Title: XP_017296268.1 (carbonyl reductase) in Kryptolebias marmoratus

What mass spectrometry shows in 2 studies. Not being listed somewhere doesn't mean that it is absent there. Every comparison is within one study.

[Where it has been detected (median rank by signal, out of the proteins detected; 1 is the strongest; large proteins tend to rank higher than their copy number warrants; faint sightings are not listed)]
  brain  #260 of 810 (1 study)
  forebrain  #380 of 1200 (1 study)
  liver  #390 of 800 (1 study)